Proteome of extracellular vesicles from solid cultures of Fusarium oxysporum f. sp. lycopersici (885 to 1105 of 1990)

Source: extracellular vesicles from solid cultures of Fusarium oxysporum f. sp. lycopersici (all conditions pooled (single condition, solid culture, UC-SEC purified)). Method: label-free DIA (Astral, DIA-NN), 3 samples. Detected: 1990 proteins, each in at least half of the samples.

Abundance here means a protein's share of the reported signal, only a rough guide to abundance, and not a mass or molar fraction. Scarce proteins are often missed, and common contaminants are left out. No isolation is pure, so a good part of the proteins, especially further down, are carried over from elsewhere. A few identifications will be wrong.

Rank	Symbol	Accession	Name	Share (ppm)
885	FOTG_12790	X0LDH5	Peptide hydrolase	130
886	FOTG_02416	X0M711	26S proteasome regulatory subunit N3	130
887	FOTG_08223	X0LFV2	O-methyltransferase domain-containing protein	130
888	FOTG_04596	X0MBF2	Mannose-P-dolichol utilization defect 1 protein homolog	130
889	FOTG_02147	X0MJD1	Amidohydrolase ytcJ-like	130
890	FOTG_18263	X0KIG6	Ecp2 effector protein domain-containing protein	130
891	FOTG_07359	X0LKF4	Synaptobrevin homolog YKT6	130
892	FOTG_01509	X0NQI0	Ribosome-associated complex subunit SSZ1	130
893	FOTG_02975	X0MGS2	Mannan polymerase II complex ANP1 subunit	130
894	FOTG_00696	X0MSD7	Cleavage and polyadenylation specificity factor subunit 5	130
895	FOTG_05106	X0NBR4	RRM domain-containing protein	130
896	FOTG_02154	X0M5K2	Tyrosinase	130
897	FOTG_09429	X0LBA9	NADH:ubiquinone oxidoreductase intermediate-associated protein 30 domain-containing protein	130
898	FOTG_05758	X0N765	Pre-mRNA-splicing factor brr2	130
899	FOTG_00756	X0NUV7	Mannan polymerase complexes MNN9 subunit	130
900	FOTG_03137	X0NKA3	Adenosinetriphosphatase	130
901	FOTG_12303	X0L168	Vacuolar protein sorting-associated protein	130
902	FOTG_10053	X0LLL6	Apple domain-containing protein	120
903	FOTG_08717	X0LEL9	Eburicol 14-alpha-demethylase	120
904	FOTG_08685	X0LEG7	Bifunctional purine biosynthesis protein ADE17	120
905	FOTG_00819	X0MFC4	RNA-binding protein C17H9.04c	120
906	FOTG_12665	X0LE84	Uncharacterized protein	120
907	FOTG_06150	X0M2W8	phosphoglucomutase (alpha-D-glucose-1,6-bisphosphate-dependent)	120
908	FOTG_07224	X0LYN6	Formamidase	120
909	FOTG_08573	X0LFI8	Enoyl reductase (ER) domain-containing protein	120
910	FOTG_06172	X0LPH8	Endoplasmic reticulum-Golgi intermediate compartment protein	120
911	FOTG_00735	X0MEN8	DNA topoisomerase I	120
912	FOTG_01233	X0MLC6	Acetyl-CoA hydrolase	120
913	FOTG_06533	X0M0V4	DOA4-independent degradation protein 4	120
914	FOTG_10549	X0LKA1	Bet v1-like protein	120
915	FOTG_03510	X0M0T8	isocitrate dehydrogenase (NAD(+))	120
916	cyn1	X0MQG8	Cyanate hydratase	120
917	FOTG_08519	X0LTY3	arginine--tRNA ligase	120
918	FOTG_11040	X0L5J9	Aconitate hydratase, mitochondrial	120
919	FOTG_00355	X0NTK9	protein disulfide-isomerase	120
920	FOTG_02265	X0NLZ7	Ras-like protein Rab7	120
921	FOTG_09919	X0LM52	Phospholipase	120
922	FOTG_01799	X0MAS5	PH domain-containing protein	120
923	FOTG_05378	X0LTE9	Dolichyl-phosphate-mannose--protein mannosyltransferase	120
924	FOTG_13668	X0LB72	VWFA domain-containing protein	120
925	FOTG_15008	X0L6I7	Pectinesterase	120
926	FOTG_12666	X0L0R4	Glycogen debranching enzyme	120
927	FOTG_05257	X0LSZ1	MUC1 Extracellular alpha-1,4-glucan glucosidase	120
928	FOTG_09796	X0L997	2,5-diketo-D-gluconate reductase	120
929	FOTG_00989	X0MG03	Pyruvate dehydrogenase E2 component (Dihydrolipoamide acetyltransferase)	120
930	FOTG_03712	X0MFE8	Dolichyl-diphosphooligosaccharide--protein glycosyltransferase subunit 2	120
931	FOTG_03518	X0NGX7	Methylenetetrahydrofolate reductase (NADPH)	120
932	FOTG_04864	X0LUR7	Nucleolar GTP-binding protein 1	120
933	FOTG_07547	X0LIQ0	T-complex protein 1 subunit eta	120
934	FOTG_00900	X0MU27	Chromatin structure-remodeling complex subunit snf21	120
935	FOTG_04530	X0ND97	Copper acquisition factor BIM1-like domain-containing protein	120
936	FOTG_06328	X0LQ50	mitochondrial processing peptidase	120
937	FOTG_09336	X0MSY0	Peptidase A1 domain-containing protein	120
938	FOTG_10337	X0L8B0	Endonuclease/exonuclease/phosphatase domain-containing protein	120
939	FOTG_00771	X0MSR9	Hyphal anastamosis-8 protein	120
940	FOTG_04401	X0MAN2	SAC domain-containing protein	120
941	FOTG_01365	X0M8H9	Hexokinase	120
942	FOTG_03557	X0M0Y4	Choline kinase N-terminal domain-containing protein	120
943	FOTG_05745	X0LR48	26S protease subunit rpt4	120
944	FOTG_09927	X0LMJ8	Lupus La protein	120
945	FOTG_06089	X0LP24	PH domain-containing protein	120
946	FOTG_06011	X0LNL1	SPX domain-containing protein	120
947	TIF34	X0MHY1	Eukaryotic translation initiation factor 3 subunit I	120
948	FOTG_05449	X0LTF6	Glycerophosphodiester phosphodiesterase GDE1	120
949	FOTG_07690	X0N076	UDENN domain-containing protein	120
950	FOTG_13438	X0LBP0	Major facilitator superfamily (MFS) profile domain-containing protein	120
951	FOTG_06404	X0LLV1	Brix domain-containing protein	120
952	FOTG_06983	X0LLB3	Alanine-glyoxylate transaminase/(R)-3-amino-2-methylpropionate-pyruvate transaminase	120
953	FOTG_06107	X0N510	Nitrate/nitrite transporter	120
954	FOTG_06921	X0LL06	Vesicle transport through interaction with t-SNAREs 1	120
955	FOTG_07488	X0LIK6	Grh/CP2 DB domain-containing protein	120
956	FOTG_10922	X0LK60	Xyloglucanase	120
957	FOTG_01583	X0M9W3	UspA domain-containing protein	120
958	FOTG_12331	X0MGI9	Transmembrane protein 53-B	120
959	FOTG_03007	X0M3L8	Ketol-acid reductoisomerase, mitochondrial	120
960	FOTG_01145	X0NW40	RP/EB family microtubule-associated protein	120
961	FOTG_05513	X0LTS7	Citrate synthase	120
962	FOTG_06935	X0LLA0	Actin-related protein 3	110
963	FOTG_06767	X0LKN8	Autophagy-related protein	110
964	FOTG_03041	X0M3Y7	Carboxypeptidase	110
965	FOTG_05633	X0N6H8	Dipeptidyl-peptidase V	110
966	FOTG_08513	X0LF01	PTK9 protein tyrosine kinase 9	110
967	FOTG_04494	X0LXD9	Uncharacterized protein	110
968	FOTG_04722	X0M7L6	AP complex subunit beta	110
969	FOTG_02029	X0M566	CFEM domain-containing protein	110
970	FOTG_12742	X0LE74	Mannitol 2-dehydrogenase	110
971	FOTG_03676	X0MEV8	SHO1 osmosensor	110
972	FOTG_03595	X0M129	Golgi apparatus membrane protein TVP18	110
973	FOTG_08735	X0LSZ8	Dipeptidyl peptidase 3	110
974	FOTG_11104	X0L580	glucan endo-1,3-beta-D-glucosidase	110
975	FOTG_03131	X0MHW1	Glycosyl transferase CAP10 domain-containing protein	110
976	FOTG_01101	X0NW17	Sphingoid long-chain base transporter RSB1	110
977	FOTG_01698	X0MAG4	Isovaleryl-CoA dehydrogenase	110
978	ERB1	X0MQB3	Ribosome biogenesis protein ERB1	110
979	FOTG_05349	X0M6F9	xanthine dehydrogenase	110
980	FOTG_12351	X0MGL7	Uncharacterized protein	110
981	FOTG_04351	X0MAI1	Mitochondrial GTP/GDP carrier protein 1	110
982	FOTG_03058	X0M3S0	Cytochrome b5 heme-binding domain-containing protein	110
983	FOTG_04207	X0M056	Palmitoyl-protein thioesterase 1	110
984	FOTG_12725	X0L043	AAA+ ATPase domain-containing protein	110
985	FOTG_03835	X0LY31	CMGC/DYRK/YAK protein kinase	110
986	FOTG_07470	X0LWU9	CDP-diacylglycerol--serine O-phosphatidyltransferase	110
987	FOTG_09083	X0LCU6	S1 motif domain-containing protein	110
988	FOTG_01210	X0M8B2	Small secreted protein	110
989	LSM4	X0MDM7	U6 snRNA-associated Sm-like protein LSm4	110
990	FOTG_09224	X0MSM4	Phosphatidylinositol transfer protein SFH5	110
991	FOTG_09004	X0LR90	AB hydrolase-1 domain-containing protein	110
992	FOTG_00618	X0ME62	2'-phosphotransferase	110
993	FOTG_06106	X0LPC4	Methylenetetrahydrofolate dehydrogenase (NAD+)	110
994	FOTG_06555	X0LMH4	ATP-dependent RNA helicase DBP2	110
995	FOTG_05078	X0M940	Interferon-induced GTP-binding protein Mx	110
996	FOTG_08445	X0LET5	Chitin-binding type-4 domain-containing protein	110
997	FOTG_01710	X0MNI8	enoyl-[acyl-carrier-protein] reductase	110
998	FOTG_06336	X0LQE7	UDP-N-acetylglucosamine diphosphorylase	110
999	FOTG_07136	X0N0F9	Modin	110
1000	FOTG_12703	X0L066	ER transporter 6TM N-terminal domain-containing protein	110
1001	FOTG_02846	X0MG53	GOLD domain-containing protein	110
1002	FOTG_12105	X0MH33	Polyketide synthase	110
1003	FOTG_04121	X0LZV9	Phosphatidylinositol-specific phospholipase C X domain-containing protein	110
1004	FOTG_09880	X0LNU9	Fructose-bisphosphate aldolase	110
1005	FOTG_11882	X0LFW5	Secreted protein	110
1006	FOTG_03716	X0MFF7	Cdp-alcohol phosphatidyltransferase protein	110
1007	FOTG_04139	X0MD40	Ergosterol biosynthetic protein 28	110
1008	FOTG_14532	X0L8L5	Peroxidase	110
1009	FOTG_09911	X0L8F9	Endo-1,4-beta-xylanase	110
1010	FOTG_01095	X0NW11	Cargo-transport protein ypp1	110
1011	FOTG_09286	X0LBY0	GCR1-dependent translation factor 1	110
1012	FOTG_08559	X0LU48	Delta(14)-sterol reductase	110
1013	FOTG_07765	X0MY00	Synaptobrevin homolog YKT6	110
1014	FOTG_09150	X0MTR4	Translationally-controlled tumor protein homolog	110
1015	FOTG_03804	X0MBG3	cyclin-dependent kinase	110
1016	FOTG_02970	X0MGR1	RNA helicase	110
1017	FOTG_12310	X0LEU2	Sexual differentiation process protein isp4	110
1018	FOTG_12974	X0KZH3	Dolichyl-diphosphooligosaccharide--protein glycosyltransferase subunit WBP1	110
1019	FOTG_02892	X0NJ10	Sulfate transporter	110
1020	FOTG_00252	X0MCK8	ABC multidrug transporter atrF	110
1021	FOTG_09029	X0LRC4	Ras-like protein Rab-6B	110
1022	FOTG_15554	X0L5A7	GrpB domain protein	110
1023	FOTG_07686	X0LJ88	Glutathione reductase	110
1024	FOTG_18410	X0KWS2	Peptidase S53 domain-containing protein	100
1025	FOTG_01534	X0NQM4	NAD-dependent epimerase/dehydratase domain-containing protein	100
1026	FOTG_13340	X0LCA7	Chitin synthase	100
1027	FOTG_09302	X0LCC8	asparagine--tRNA ligase	100
1028	FOTG_07611	X0LIX8	Ubiquitin fusion degradation protein 1	100
1029	FOTG_07764	X0LH18	Helicase mug81	100
1030	FOTG_11581	X0L3Q4	MFS transporter, SP family, major inositol transporter	100
1031	FOTG_00658	X0MSQ2	Trafficking protein particle complex subunit	100
1032	FOTG_01401	X0M8P1	GMP synthase [glutamine-hydrolyzing]	100
1033	FOTG_11311	X0L498	Beta-lactamase-related domain-containing protein	100
1034	FOTG_03013	X0NJR3	Dienelactone hydrolase domain-containing protein	100
1035	FOTG_06541	X0LME8	DnaJ like subfamily A member 2	100
1036	FOTG_01782	X0MAX8	Rho1 guanine nucleotide exchange factor 1	100
1037	FOTG_05658	X0M4M8	Translation machinery-associated protein 22	100
1038	FOTG_02914	X0NJ62	AP complex subunit sigma	100
1039	FOTG_00346	X0MCQ4	Malate dehydrogenase (Oxaloacetate-decarboxylating)(NADP+)	100
1040	FOTG_06275	X0LQ60	Actin-related protein 2/3 complex subunit 5	100
1041	FOTG_01588	X0M9P0	HECT-type E3 ubiquitin transferase	100
1042	FOTG_06226	X0N5M8	Disintegrin and metalloproteinase domain-containing protein B	100
1043	FOTG_04061	X0LZM2	Extracellular serine-rich protein	100
1044	FOTG_03158	X0M472	Spermidine synthase	100
1045	FOTG_02356	X0M6J7	Translation initiation factor eIF2B subunit delta	100
1046	FOTG_17201	X0KLI8	CBM-cenC domain-containing protein	100
1047	FOTG_02233	X0M659	CAP20-virulence factor	100
1048	FOTG_09237	X0LBS0	Importin N-terminal domain-containing protein	100
1049	FOTG_04167	X0LZN9	NADPH2:quinone reductase	100
1050	FOTG_04711	X0M806	protein kinase C	100
1051	FOTG_06794	X0LKJ7	Phosphatidate phosphatase APP1 catalytic domain-containing protein	100
1052	FOTG_08742	X0LTD9	Small EDRK-rich factor-like N-terminal domain-containing protein	100
1053	FOTG_01993	X0M5B3	MHD domain-containing protein	100
1054	FOTG_04143	X0MDI5	Uncharacterized protein	100
1055	FOTG_09908	X0L9Y2	Meiotic sister chromatid recombination protein 1	100
1056	FOTG_04781	X0M7W0	Agglutinin-like protein	100
1057	FOTG_00679	X0MED1	DUF2428 domain-containing protein	100
1058	FOTG_03613	X0NHB7	Major facilitator superfamily domain-containing protein 7	100
1059	FOTG_08274	X0LUR5	WSC domain-containing protein	100
1060	FOTG_09090	X0LRJ9	Peroxidase	100
1061	FOTG_09897	X0LNY1	Coatomer subunit beta	100
1062	FOTG_03083	X0NK17	60S ribosomal protein L44	100
1063	FOTG_05358	X0LT26	Ribosomal RNA-processing protein 12-like conserved domain-containing protein	100
1064	FOTG_00736	X0MEW6	Licheninase	100
1065	FOTG_03603	X0M145	SH3 domain-containing protein	100
1066	FOTG_04751	X0LUA3	Bud emergence protein 1	100
1067	FOTG_03985	X0LYT3	Ornithine aminotransferase	100
1068	FOTG_08509	X0LF92	ferric-chelate reductase (NADPH)	100
1069	FOTG_04034	X0NF84	Uncharacterized protein	99
1070	FOTG_06335	X0M3N0	Thioredoxin reductase	99
1071	FOTG_09480	X0LPP0	Elongation factor 2	99
1072	FOTG_06337	X0LQ63	Actin-related protein 4	99
1073	FOTG_00800	X0MT25	3-hydroxybutyryl-CoA dehydrogenase	99
1074	FOTG_00654	X0ME59	Actin cytoskeleton-regulatory complex protein PAN1	98
1075	FOTG_05538	X0LU75	Uncharacterized protein	98
1076	FOTG_09417	X0LPY8	Mitochondrial chaperone BCS1	98
1077	FOTG_04347	X0MAG9	Spore coat protein SP96	98
1078	FOTG_06733	X0N463	Mannan polymerase II complex ANP1 subunit	97
1079	FOTG_16149	X0M479	Agmatinase 1	97
1080	FOTG_16901	X0KMD2	Carboxy-cis,cis-muconate cyclase	97
1081	FOTG_02235	X0M664	Iron transport multicopper oxidase FET3	97
1082	FOTG_00730	X0MEL7	CAMK/CAMK1/CAMK1-CMK protein kinase	97
1083	FOTG_10953	X0L599	CTP synthase	97
1084	FOTG_15955	X0KQ10	NADP-dependent oxidoreductase domain-containing protein	97
1085	FOTG_10027	X0LN32	Serine aminopeptidase S33 domain-containing protein	97
1086	FOTG_03537	X0MEC0	RRM domain-containing protein	97
1087	FOTG_08443	X0LTB5	Carrier domain-containing protein	97
1088	FOTG_01439	X0M8X6	aspartate--tRNA ligase	96
1089	FOTG_01823	X0MPL1	Casein kinase II subunit beta	96
1090	FOTG_09427	X0LQ00	non-specific serine/threonine protein kinase	96
1091	FOTG_04471	X0LXA8	Urease	96
1092	FOTG_00985	X0MG66	Leucine-rich repeat-containing protein	96
1093	FOTG_00556	X0MDY2	Uncharacterized protein	96
1094	FOTG_00682	X0MEK3	E3 ubiquitin ligase complex SCF subunit	95
1095	FOTG_00713	X0NUQ2	General alpha-glucoside permease	95
1096	FOTG_01341	X0MLP5	glucan endo-1,3-beta-D-glucosidase	95
1097	FOTG_04777	X0M7V1	Thimet oligopeptidase	95
1098	FOTG_10585	X0L6T8	Alpha-amylase	95
1099	FOTG_00084	X0MBL8	High-affinity methionine permease	95
1100	FOTG_09847	X0MQ29	SCP domain-containing protein	94
1101	LSM8	X0M2A5	U6 snRNA-associated Sm-like protein LSm8	94
1102	FOTG_05034	X0LVT3	Trehalose 6-phosphate synthase	94
1103	FOTG_08788	X0LRM7	Rieske domain-containing protein	94
1104	FOTG_07840	X0LHR9	ADF-H domain-containing protein	94
1105	FOTG_05777	X0M565	BAH domain-containing protein	94